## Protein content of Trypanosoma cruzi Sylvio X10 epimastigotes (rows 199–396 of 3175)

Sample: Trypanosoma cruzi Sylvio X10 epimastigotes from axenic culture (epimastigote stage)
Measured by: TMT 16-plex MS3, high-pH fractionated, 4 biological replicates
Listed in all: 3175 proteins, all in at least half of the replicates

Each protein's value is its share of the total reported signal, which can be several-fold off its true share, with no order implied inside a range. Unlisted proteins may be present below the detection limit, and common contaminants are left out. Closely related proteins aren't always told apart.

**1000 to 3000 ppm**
C4B63_24g365 – Putative retrotransposon hot spot (RHS) protein
Tc00.1047053505931.40 – Histone H3, putative
Tc00.1047053509207.40 – Tripartite attachment complex protein 102

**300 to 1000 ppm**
A0A2S1JL29 – Alcohol dehydrogenase
ABCG1 – ABCG1 protein
C3747_104g77 – Putative small glutamine-rich tetratricopeptide repeat protein
C3747_106g25 – Putative eukaryotic translation initiation factor 1A
C3747_116g35 – Ribosomal protein S10p/S20
C3747_14g1823c – Putative 60S acidic ribosomal protein P2
C3747_152g75 – CCR4-NOT transcription complex subunit 11
C3747_16g195 – Putative elongation factor 1-gamma (EF-1-gamma)
C3747_171g46 – 60S ribosomal protein L7a
C3747_172g31 – Putative 40S ribosomal protein S5
C3747_17g589 – Uncharacterized protein
C3747_192g29 – Putative ADP-ribosylation factor
C3747_1g240 – Putative mitochondrial phosphate transporter
C3747_22g330 – Putative proteasome regulatory ATPase subunit 1
C3747_23g325 – Eukaryotic translation initiation factor 3 subunit b
C3747_243g33 – Putative cytochrome c oxidase subunit VI
C3747_258g25 – Acyl carrier protein
C3747_268g7 – Putative rieske iron-sulfur protein, mitochondrial
C3747_366g24 – Putative 40S ribosomal protein S11
C3747_40g144 – Putative aldehyde dehydrogenase
C3747_45g239 – Putative 3-oxo-5-alpha-steroid 4-dehydrogenase
C3747_47g39 – Putative ADP-ribosylation factor-like protein 3
C3747_48g9 – 60S ribosomal protein L44
C3747_55g118 – Uncharacterized protein
C3747_55g89 – Nuclear RNA binding domain
C3747_60g154 – Coiled-coil domain-containing protein 40
C3747_63g8 – DNA/RNA-binding protein Alba-like domain-containing protein
C3747_74g75 – ATP-dependent protease ATPase subunit HslU2
C3747_88g53 – Putative heat shock protein DNAJ
C3747_93g51 – Cytochrome oxidase subunit VII
C3747_99g670c – Putative 60S ribosomal protein L36
C3747_9g357 – RNA helicase
C4B63_102g74 – Putative intraflagellar transport protein 172
C4B63_10g402 – Succinate dehydrogenase flavoprotein subunit
C4B63_10g439 – Putative heat shock protein 90
C4B63_10g522 – FACT complex subunit
C4B63_113g39 – Putative MRB1-associated protein
C4B63_11g70 – Putative mitochondrial RNA binding complex 1 subunit
C4B63_11g93 – Putative mitochondrial RNA binding complex 1 subunit
C4B63_128g42 – Putative paraflagellar rod component par4
C4B63_134g37 – Putative orotidine-5-phosphate decarboxylase/orotate phosphoribosyltransferase
C4B63_13g242 – Putative 40S ribosomal protein S10
C4B63_143g25 – Putative 60S ribosomal protein L19
C4B63_149g23 – Uncharacterized protein
C4B63_14g68 – Paraflagellar rod component
C4B63_157g32 – Inosine-5'-monophosphate dehydrogenase
C4B63_16g155 – Short-chain dehydrogenase
C4B63_16g330 – Kinesin-like protein
C4B63_18g204 – 3-hydroxy-3-methylglutaryl coenzyme A reductase
C4B63_193g9 – Metallo-peptidase, Clan MF, Family M17
C4B63_198g23 – Putative retrotransposon hot spot (RHS) protein
C4B63_19g11 – Uncharacterized protein
C4B63_19g185 – Isocitrate dehydrogenase
C4B63_19g275 – Putative 2-oxoglutarate dehydrogenase subunit
C4B63_1g39 – Putative paraflagellar rod component
C4B63_207g1 – Clathrin light chain
C4B63_20g170 – Glucosamine-6-phosphate isomerase
C4B63_20g213 – 3-hydroxyisobutyryl-CoA hydrolase
C4B63_22g161 – Putative calpain-like cysteine peptidase
C4B63_23g217 – Present in the outer mitochondrial membrane proteome 24
C4B63_248g14 – Glucose-6-phosphate isomerase
C4B63_24g1533c – Uncharacterized protein
C4B63_24g263 – Putative nitrilase
C4B63_251g12 – PH domain-containing protein
C4B63_26g214 – Putative nucleolar RNA binding protein
C4B63_26g252 – Putative nucleosome assembly protein-like protein
C4B63_26g278 – Arginine kinase
C4B63_282g14 – Tyrosine-protein phosphatase domain-containing protein
C4B63_28g114 – Triosephosphate isomerase
C4B63_2g294 – peptidylprolyl isomerase
C4B63_2g354 – Isopentenyl-diphosphate delta-isomerase
C4B63_2g412 – Putative R27-2 protein
C4B63_2g433 – OSM3-like kinesin
C4B63_2g566 – phenylalanine--tRNA ligase
C4B63_2g700 – Uncharacterized protein
C4B63_2g786 – Putative ubiquitin-activating enzyme E1
C4B63_30g261 – deoxyribose-phosphate aldolase
C4B63_31g226 – Putative glutamine dependent carbamoyl-phosphate synthase
C4B63_34g309 – Putative proteasome regulatory non-ATPase subunit 6
C4B63_38g53 – Plasma membrane ATPase
C4B63_39g344 – Putative 14-3-3 protein 1
C4B63_3g1101 – Putative mitochondrial processing peptidase, beta subunit
C4B63_40g18 – oxoglutarate dehydrogenase (succinyl-transferring)
C4B63_41g229 – Flagellum attachment zone protein 2
C4B63_42g47 – DJ-1/PfpI domain-containing protein
C4B63_42g63 – Adenosine kinase
C4B63_43g126 – ATP synthase subunit gamma, mitochondrial
C4B63_45g134 – Putative ras-related protein RAB1A
C4B63_49g65 – Putative farnesyl pyrophosphate synthase
C4B63_4g184 – Citrate synthase
C4B63_4g201 – TOG domain-containing protein
C4B63_4g320 – Uncharacterized protein
C4B63_4g462 – Putative arginase
C4B63_52g157 – Serine hydroxymethyltransferase
C4B63_53g146 – Elongation factor 1 beta central acidic region eukaryote domain-containing protein
C4B63_55g174 – Prohibitin
C4B63_57g75 – dihydrolipoyllysine-residue acetyltransferase
C4B63_59g114 – Uncharacterized protein
C4B63_65g17 – Putative retrotransposon hot spot protein (RHS,)
C4B63_69g57 – Putative UMP-CMP kinase, mitochondrial
C4B63_6g227 – Eukaryotic translation initiation factor 3 subunit E
C4B63_6g537 – Putative P27 protein
C4B63_7g444 – Putative retrotransposon hot spot (RHS) protein
C4B63_81g63 – Glyceraldehyde-3-phosphate dehydrogenase
C4B63_8g301 – Putative trifunctional enzyme alpha subunit, mitochondrial-like protein
C4B63_9g494 – NADH-cytochrome b5 reductase
CALA2 – Calmodulin
ECC02_000227 – P22 protein
ECC02_001753 – 60S ribosomal protein L13
ECC02_004822 – dihydrolipoyllysine-residue succinyltransferase
ECC02_007059 – TOG domain-containing protein
ECC02_008601 – Hslvu proteolytic protein
GMPR – GMP reductase
K4DJR1 – Proline racemase
MOQ_000868 – Protein phosphatase 1, regulatory subunit, putative
pfk – ATP-dependent 6-phosphofructokinase
pr29A – Proteasome subunit alpha type
Tc00.1047053503719.20 – Small ribosomal subunit protein uS2
Tc00.1047053504431.64 – High mobility group protein, putative
Tc00.1047053506405.149 – Ribosomal protein L21E (60S), putative
Tc00.1047053506679.100 – 40S ribosomal protein S18, putative
Tc00.1047053506817.30 – Ribosomal protein L27, putative
Tc00.1047053508411.10 – Cofilin/actin depolymerizing factor, putative
Tc00.1047053508503.20 – Cytochrome c oxidase subunit V, putative
Tc00.1047053509719.40 – Cytochrome P450, putative
Tc00.1047053510285.80 – Basal body component
Tc00.1047053510741.180 – Probable eukaryotic initiation factor 4A
Tc00.1047053510901.150 – Proteasome regulatory non-ATPase subunit 2, putative
Tc00.1047053511071.171 – 60S ribosomal protein L12, putative
Tc00.1047053511395.30 – Serine/threonine-protein phosphatase 2A activator
Tc00.1047053511815.40 – Guide RNA associated protein, GAP2
Tc00.1047053511903.190 – STOP axonemal protein
TCDM_00135 – CRAL-TRIO domain-containing protein
TCDM_00247 – Dynamin
TCDM_00251 – Aminopeptidase
TCDM_00259 – Enoyl-CoA hydratase
TCDM_00376 – Quinone oxidoreductase
TCDM_00417 – Pyruvate kinase
TCDM_00483 – Probable eukaryotic initiation factor 4A
TCDM_00505 – Aminopeptidase
TCDM_00598 – Proteasome alpha 7 subunit
TCDM_00707 – Lanosterol 14-alpha-demethylase
TCDM_00812 – Malic enzyme
TCDM_00869 – Aspartate aminotransferase
TCDM_00969 – Vesicle-fusing ATPase
TCDM_01035 – ARM-like helical domain-containing protein
TCDM_01468 – pyridoxal kinase
TCDM_01500 – Ubiquitin fusion degradation protein 2
TCDM_01578 – Succinyl-CoA:3-ketoacid-coenzyme A transferase
TCDM_02058 – Uncharacterized protein
TCDM_02101 – glutamate--tRNA ligase
TCDM_02119 – Homoserine kinase
TCDM_02127 – Eukaryotic translation initiation factor 3 subunit 7-like protein
TCDM_02137 – Aldehyde dehydrogenase
TCDM_02323 – NTF2 domain-containing protein
TCDM_02452 – ER membrane protein complex subunit 1
TCDM_02643 – AMP-activated protein kinase glycogen-binding domain-containing protein
TCDM_02750 – RuvB-like helicase
TCDM_02777 – Regulatory subunit of protein kinase a-like protein
TCDM_02960 – 26S proteasome regulatory non-ATPase subunit
TCDM_03229 – Cilia- and flagella-associated protein 36
TCDM_03509 – isoleucine--tRNA ligase
TCDM_03997 – Spliced leader RNA PSE-promoter transcription factor
TCDM_04248 – Proteasome subunit alpha type
TCDM_04267 – Generic methyltransferase
TCDM_04526 – arginine--tRNA ligase
TCDM_04552 – Ribonucleoside-diphosphate reductase
TCDM_04758 – Short chain 3-hydroxyacyl-CoA dehydrogenase
TCDM_04844 – H(+)-exporting diphosphatase
TCDM_05015 – Cytochrome c oxidase subunit IV
TCDM_05053 – ATP-dependent zinc metallopeptidase
TCDM_05191 – Thioredoxin domain-containing protein
TCDM_05201 – Dynein heavy chain
TCDM_05339 – Uncharacterized protein
TCDM_05391 – Elongation of fatty acids protein
TCDM_05968 – Uncharacterized protein
TCDM_06126 – Calcium-transporting ATPase
TCDM_06595 – Tyrosine aminotransferase
TCDM_06728 – J domain-containing protein
TCDM_07343 – Flagellar attachment zone protein 1
TCDM_07381 – Coatomer subunit beta'
TCDM_07590 – Eukaryotic translation initiation factor 3 subunit I
TCDM_07659 – Isocitrate dehydrogenase
TCDM_08245 – Prolyl endopeptidase
TCDM_08491 – aspartate--tRNA ligase
TCDM_08968 – Ubiquitin-like 1-activating enzyme E1A
TCDM_09229 – Mak10 subunit
TCDM_09350 – ATP-dependent Clp protease subunit
TCDM_09783 – Uncharacterized protein
TCDM_10698 – mannose-1-phosphate guanylyltransferase
TCDM_11424 – C2 domain-containing protein
TCDM_11993 – Fatty acyl CoA synthetase
TCDM_14024 – Prefoldin subunit 2
TCDM_14196 – Transmembrane protein
TCDM_14278 – 40S ribosomal protein S16